== Inpp5f (Phosphatidylinositide phosphatase SAC2) in Mus musculus ==

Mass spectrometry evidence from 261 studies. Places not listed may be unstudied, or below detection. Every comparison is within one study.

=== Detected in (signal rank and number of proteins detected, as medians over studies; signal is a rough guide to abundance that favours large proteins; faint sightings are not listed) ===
  Paneth cells (Mus musculus with Salmonella enterica): rank 780 of 4600 (1 study)
  podocytes: rank 1000 of 7400 (1 study)
  NSC-34 cells: rank 950 of 6300 (1 study)
  Paneth cells: rank 810 of 4600 (1 study)
  primary neurons: rank 1300 of 9200 (1 study)
  MH22a cells: rank 1100 of 6300 (1 study)
  forearm bone: rank 1200 of 6400 (1 study)
  femur: rank 1100 of 6200 (1 study)
  pelvis: rank 1200 of 6100 (1 study)
  cortical astrocytes: rank 1300 of 6500 (1 study)
  thalamus: rank 1700 of 8800 (1 study)
  forebrain: rank 1600 of 7600 (1 study)
  T cells: rank 1600 of 7400 (1 study)
  Hepa 1-6 cells: rank 1800 of 7800 (1 study)
  calvaria: rank 1400 of 4600 (1 study)
  activated CD4+ T cells: rank 1400 of 4600 (2 studies)
  pluripotent stem cells: rank 1800 of 7000 (1 study)
  neural stem cells: rank 1900 of 6500 (2 studies, 940 to 2800)
  ovary: rank 1900 of 6900 (2 studies, 930 to 2900)
  nucleus pulposus: rank 1500 of 4300 (1 study)
  spleen B cells: rank 2000 of 5900 (2 studies)
  embryo head: rank 2300 of 7400 (1 study)
  embryo: rank 2000 of 5400 (2 studies, 1200 to 2700)
  gastruloids: rank 2000 of 5500 (1 study)
  spermatogonia: rank 2100 of 5900 (2 studies, 1400 to 2800)
  dorsal root ganglion: rank 2500 of 8800 (2 studies, 1500 to 3600)
  kidney glomerulus: rank 2600 of 8800 (1 study)
  spermatocytes: rank 2300 of 7000 (1 study)
  hypothalamus: rank 2300 of 6200 (6 studies, 1200 to 3200)
  late 2-cell embryo: rank 2100 of 5200 (2 studies, 1200 to 3000)
  cortical neurons (Mus musculus with West Nile virus): rank 2000 of 4800 (1 study)
  marginal zone B cells: rank 2100 of 4900 (1 study)
  splenic marginal zone B cells: rank 2100 of 4900 (1 study)
  B cells: rank 2300 of 6000 (3 studies, 1500 to 2700)
  striatum: rank 2300 of 6100 (6 studies, 1400 to 3200)
  late 1-cell embryo: rank 2200 of 5200 (2 studies, 1100 to 3200)
  Th17 cells: rank 2300 of 6000 (1 study)
  γδT17 cells: rank 2400 of 6100 (1 study)
  cytotoxic T cells: rank 2500 of 6800 (3 studies, 2300 to 3200)
  pancreatic islets: rank 2600 of 7200 (4 studies, 2100 to 3900)
  cerebellum: rank 2400 of 6000 (7 studies, 1600 to 4100)
  olfactory bulb: rank 2300 of 5200 (2 studies, 2100 to 2500)
  spinal cord macrophages: rank 2900 of 8400 (1 study)
  retina: rank 2700 of 6700 (2 studies, 2300 to 3000)
  MII oocytes: rank 2400 of 5200 (2 studies, 1300 to 3400)
  kidney tubules: rank 2600 of 6100 (2 studies, 2400 to 2800)
  brain: rank 2600 of 6000 (24 studies, middle half 1800 to 3400)
  NIH-3T3 cells: rank 2700 of 6200 (2 studies, 900 to 4500)
  spleen: rank 3100 of 8200 (6 studies, 2500 to 3700)
  spinal cord neural stem cells: rank 2500 of 5400 (1 study)
  kidney: rank 2600 of 5800 (18 studies, middle half 2200 to 3000)
  paw skin: rank 2900 of 6900 (2 studies, 2700 to 3000)
  Neuro-2a cells: rank 3000 of 7200 (2 studies, 2000 to 3900)
  N9 microglia: rank 2800 of 6300 (1 study)
  microglia: rank 2600 of 5600 (6 studies, 370 to 4100)
  cancer-associated fibroblasts: rank 2600 of 5500 (1 study)
  IMG microglial cells: rank 3200 of 7800 (2 studies, 3100 to 3200)
  activated B cells: rank 3200 of 7800 (2 studies, 2500 to 3900)
  frontal cortex: rank 2600 of 5400 (2 studies, 2500 to 2800)
  naive CD4+ T cells: rank 2300 of 4200 (2 studies, 2200 to 2500)
  macrophages: rank 2700 of 5500 (2 studies, 2500 to 2900)
  embryonic stem cells: rank 3100 of 7000 (6 studies, 1900 to 4400)
  mini-oocytes: rank 2900 of 6000 (1 study)
  corpus callosum: rank 2700 of 5100 (2 studies)
  nucleus accumbens: rank 2800 of 5400 (1 study)
  liver: rank 2900 of 6000 (37 studies, middle half 2600 to 3500)
  hippocampus: rank 2900 of 5700 (18 studies, middle half 2400 to 3400)
  spinal cord: rank 2300 of 3500 (3 studies, 1600 to 2700)
  heart: rank 2900 of 5300 (2 studies, 2400 to 3400)
  astrocytes: rank 3300 of 6800 (2 studies, 2400 to 4200)
  hepatocytes: rank 3600 of 7700 (2 studies, 3300 to 3800)
  testis: rank 3700 of 8400 (3 studies, 3700 to 4500)
  glomerulus: rank 3500 of 7200 (2 studies, 3100 to 3800)
  prefrontal cortex: rank 3100 of 5600 (4 studies, 2300 to 3800)
  CD8+ T cells: rank 3600 of 7800 (2 studies, 1700 to 5500)
  cerebral cortex: rank 3400 of 6800 (5 studies, 1800 to 4700)
  embryonic cerebral cortex: rank 3300 of 6200 (2 studies, 1700 to 4900)
  CGR8 cells: rank 3300 of 6000 (1 study)
  muscle stem cells: rank 3500 of 6900 (1 study)
  hippocampal neurons: rank 3700 of 7300 (2 studies, 3600 to 3700)
  bone marrow-derived macrophages: rank 3400 of 6300 (5 studies, 1800 to 3600)
  cortical neurons: rank 3300 of 5500 (5 studies, 1200 to 4300)
  glomeruli: rank 4300 of 9700 (1 study)
  midbrain: rank 3100 of 5100 (1 study)
  epididymal white adipose tissue: rank 3000 of 4400 (1 study)
  lymph node T cells: rank 3800 of 7000 (1 study)
  small cell lung cancer cells: rank 3400 of 5700 (1 study)
  Th2 cells: rank 3900 of 7200 (1 study)
  somites: rank 4000 of 7500 (1 study)
  pancreas: rank 4100 of 7900 (1 study)
  neocortex: rank 3300 of 5100 (1 study)
  intestinal epithelial cells: rank 4000 of 7300 (1 study)
  colon: rank 4600 of 9400 (2 studies, 3800 to 5300)
  B16-F10 cells: rank 4100 of 7400 (1 study)
  adipose tissue: rank 3800 of 6500 (1 study)
  gonadal white adipocytes: rank 4200 of 7600 (1 study)
  anterior presomitic mesoderm: rank 4100 of 7500 (1 study)
  brain endothelial cells: rank 3800 of 6400 (2 studies, 2700 to 5000)
  sciatic nerve: rank 4000 of 6700 (4 studies, 2300 to 4400)
  head: rank 3700 of 5800 (1 study)
  blood myeloid cells: rank 3800 of 6000 (1 study)
  cortex: rank 4100 of 6700 (1 study)
  embryonic fibroblasts: rank 4500 of 7700 (7 studies, 2800 to 5900)
  lung fibroblasts: rank 4300 of 7100 (1 study)
  thoracic aorta: rank 4600 of 7900 (1 study)
  CD4+ T cells: rank 4400 of 7200 (4 studies, 3000 to 5200)
  posterior presomitic mesoderm: rank 4500 of 7400 (1 study)
  tenocytes: rank 4100 of 6200 (1 study)
  spinal cord stem cell cultures: rank 4700 of 7700 (1 study)
  primary myoblasts: rank 4100 of 6000 (1 study)
  immortalized bone marrow-derived macrophages: rank 4300 of 6300 (1 study)
  stomach: rank 4600 of 7100 (1 study)
  visceral adipose tissue: rank 5200 of 8700 (1 study)
  subcutaneous adipose tissue: rank 5200 of 8700 (1 study)
  lung: rank 4800 of 7400 (4 studies, 4000 to 5700)
  hippocampal graft (Homo sapiens with Mus musculus): rank 5000 of 7600 (1 study)
  cultured microglia: rank 4900 of 7000 (1 study)
  MIN6 cells: rank 5400 of 8300 (1 study)
  fibroblasts: rank 5500 of 7900 (1 study)

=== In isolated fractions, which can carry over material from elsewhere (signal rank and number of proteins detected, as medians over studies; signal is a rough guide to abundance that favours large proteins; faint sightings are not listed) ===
  small intestinal epithelial cells, cytosol: rank 1100 of 4900 (1 study)
  cerebral cortex, synaptoneurosomes: rank 1800 of 8600 (1 study)
  bone marrow, cytoplasm: rank 2200 of 8000 (1 study)

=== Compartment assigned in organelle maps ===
  cytoplasm (UniProt gives membrane and clathrin-coated pit): liver

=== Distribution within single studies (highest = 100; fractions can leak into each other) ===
  late 1-cell embryo 100, late 2-cell embryo 92, MII oocytes 87, 4-cell embryo 83, down to blastocyst 21
  brain 100, kidney 93, lung 42, stomach 40, down to bone marrow 25
  dorsal spinal cord 100, paw skin 60, dorsal root ganglion 40, sciatic nerve 32
  fractions of neural stem cells: cytosol 100, whole 59, nucleus 16

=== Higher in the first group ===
  mouse embryonic fibroblasts and early iPSC colonies during reprogramming with Yamanaka factors | day 3 vs day 0 of reprogramming, CYLD-deficient | 1.5× (n=3)
  mouse embryonic stem cell-derived gastruloids | 120 h vs 0 h | 1.7× (n=3)
  mini-gut organoids grown in Matrigel from mouse Lgr5+ intestinal stem cells | differentiated (Wnt inhibition, IWP-2) vs crypt-like (Wnt stimulation, CHIR99021) | 1.6× (n=3)
  mouse kidney medullary (KM) cells | ethanol vs untreated, in wild-type cells | quantified only in WT EtOH (n=3)
  liver of male C57BL/6 mice | NPLC0393 vs no NPLC0393, both with CCl4 | 1.3× (n=3)
  cytoplasmic fraction of livers from 3-month-old C57BL/6 mice | hepatocyte-specific Atg7 knockout vs control | 2.3×
  oocytes isolated from mouse ovaries | postnatal day 5 vs day 2 | 2.1× (n=6)
  pancreatic islets of female mice | beta-cell Vps41 knockout vs floxed control | 1.7× (n=3)
  spleen of C57BL/6J mice | 4 weeks vs 1 week of age | 1.8× (n=10)

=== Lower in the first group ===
  primary B cells from mouse lymph nodes | activated vs naive | 2.6× (n=3)
  CD19+ B cells sorted from lymph nodes of adult C57BL/6 mice | LPS and IL-4 (24 h) vs naive | 1.9× (n=3)
  B cells purified from lymph nodes of adult C57BL/6 mice | anti-CD40 + IL-4 (40 h) vs naive | 3.4× (n=3)
  B cells purified from lymph nodes of adult C57BL/6 mice | anti-IgM (40 h) vs naive | 1.7× (n=3)
  B cells purified from lymph nodes of adult C57BL/6 mice | anti-IgM + anti-CD40 (40 h) vs naive | 2.7× (n=3)
  B cells purified from lymph nodes of adult C57BL/6 mice | anti-IgM + anti-CD40 + IL-4 (40 h) vs naive | 3.7× (n=3)
  B cells purified from lymph nodes of adult C57BL/6 mice | anti-IgM + IL-4 (40 h) vs naive | 2.8× (n=3)
  mouse Hepa1-6 hepatoma cells | 6-AN/Cys@ZIF-8 (24 h) vs untreated | 1.6× (n=4)
  oocytes isolated from mouse ovaries | postnatal day 15 vs day 10 | 2.1× (n=6)
  skeletal muscle of C57BL/6N mice | CAG-TFAM overexpression vs control | 6× (n=4)
  sorted male germ cells from mouse testis | early pachytene vs zygotene spermatocytes | 1.6× (n=3)
  subcutaneous white adipose tissue of male C57BL/6J mice | cold (5 °C) vs thermoneutral (30 °C), 3 weeks | 1.5× (n=5)

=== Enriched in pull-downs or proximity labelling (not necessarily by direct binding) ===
  streptavidin pull-downs of APEX2-biotinylated proteins from the striatum of adult mice with Anxa1-Cre-targeted dopamine axons | Anxa1-Cre APEX2 pull-down vs Cre-negative control, Lrrk2 G2019S vehicle | 9.7× (n=3)

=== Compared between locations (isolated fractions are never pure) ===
  Mus musculus | cerebellum vs frontal cortex | 1.5× higher (n=8)
  Mus musculus | dorsal spinal cord vs dorsal root ganglia | 2.5× higher (n=6)
  Mus musculus nuclear extract | kidney vs liver, ZT10 | 2× higher (n=3)
  Mus musculus | liver vs brain | 1.5× lower (n=2)
  Mus musculus | liver vs brain | 1.4× lower (n=2)
  mouse neural stem cells | nucleus vs whole cell input | 3.7× lower (n=4)
  mouse neural stem cells | nucleus vs cytosol | 6.3× lower (n=4)
  Mus musculus | pDC vs cDC1 | 1.8× higher (n=4)

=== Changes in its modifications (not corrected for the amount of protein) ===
  S1069 phosphorylation (Q8CDA1): cultured hippocampal neurons from mouse embryos (DIV21) | high KCl (56 mM, 5 min) vs low KCl (5.6 mM, 5 min) | 3.4× lower (n=4)
  S1103 phosphorylation (Q8CDA1): mouse 3T3-L1 adipocytes differentiated in culture | dexamethasone vs untreated, both unstimulated | 1.6× lower (n=4)
  S1103 phosphorylation (Q8CDA1): ULK1/ULK2 double knockout mouse embryonic fibroblasts | HBSS starvation (1 h) vs fed DMEM, in ULK1-re-expressing cells | 1.5× higher (n=5)
  S1103 phosphorylation (Q8CDA1): cultured hippocampal neurons from mouse embryos (DIV21) | high KCl (56 mM, 5 min) vs low KCl (5.6 mM, 5 min) | 2× lower (n=4)
  S123 phosphorylation (Q8CDA1): quiescent primary lung fibroblasts from mice, grown to confluence in culture | 32 °C vs 37 °C, both in 350 mOsm/l medium | 1.4× lower (n=2)
  S258+T261 phosphorylation (Q8CDA1): cortex of 4-6 week-old mice | TrkC D240A;D242A knock-in vs wild type | 1.4× lower (n=4)
  S829 phosphorylation (Q8CDA1): mouse 3T3-L1 adipocytes differentiated in culture | insulin (100 nM, 10 min) vs no insulin, in control cells | 4.6× lower (n=6)
  S906 phosphorylation (Q8CDA1): mouse 3T3-L1 adipocytes differentiated in culture | LY2090314 (100 nM, 20 min) vs DMSO | quantified only in DMSO control (n=4)
  S906 phosphorylation (Q8CDA1): ULK1/ULK2 double knockout mouse embryonic fibroblasts | HBSS starvation (1 h) vs fed DMEM, in ULK1-re-expressing cells | 1.5× higher (n=5)
  S908 phosphorylation (Q8CDA1): mouse 3T3-L1 adipocytes differentiated in culture | antimycin A vs untreated, both insulin-stimulated | 2.5× higher (n=4)
  S908 phosphorylation (Q8CDA1): mouse 3T3-L1 adipocytes differentiated in culture | antimycin A vs untreated, both unstimulated | 2.1× higher (n=4)
  S936 phosphorylation (Q8CDA1): cultured hippocampal neurons from mouse embryos (DIV21) | high KCl (56 mM, 5 min) vs low KCl (5.6 mM, 5 min) | 1.5× lower (n=4)
  S936 phosphorylation (Q8CDA1): quiescent primary lung fibroblasts from mice, grown to confluence in culture | 450 mOsm/l medium vs 350 mOsm/l control, both at 37 °C | 1.6× lower (n=2)
  S936 phosphorylation (Q8CDA1): mouse NIH3T3 cell clones stably expressing human Erk1 | day 3 vs day 1 after plating, Erk1 R84H | 3× lower (n=3)
  S936 phosphorylation (Q8CDA1): isolated pancreatic islets of mice | norepinephrine (30 min) vs untreated | 1.4× higher (n=3)
  S943 phosphorylation (Q8CDA1): cortex of 4-6 week-old mice | TrkC D240A;D242A knock-in vs wild type | 1.6× lower (n=4)
  S943 phosphorylation (Q8CDA1): liver of mice | long-acting glucagon analogue vs vehicle, chow diet | 1.6× lower (n=4)
  S946 phosphorylation (Q8CDA1): mouse 3T3-L1 adipocytes differentiated in culture | insulin (100 nM, 10 min) vs no insulin, in dexamethasone-treated cells | 2.4× lower (n=4)
  S946 phosphorylation (Q8CDA1): mouse 3T3-L1 adipocytes differentiated in culture | insulin (100 nM, 10 min) vs no insulin, in TNF-treated cells | 2.1× lower (n=4)
  S946 phosphorylation (Q8CDA1): mouse 3T3-L1 adipocytes differentiated in culture | insulin (100 nM, 10 min) vs no insulin, in MPQ-treated cells | 6× lower (n=4)
  S946 phosphorylation (Q8CDA1): mouse 3T3-L1 adipocytes differentiated in culture | chronic insulin vs untreated, both unstimulated | 3.2× lower (n=4)
  S946 phosphorylation (Q8CDA1): mouse 3T3-L1 adipocytes differentiated in culture | dexamethasone vs untreated, both unstimulated | 2.2× higher (n=4)
  S946 phosphorylation (UID105720): mouse IB10 embryonic stem cells | 0.1 Gy X-rays vs unirradiated, 24 h after irradiation | 2.1× lower (n=6)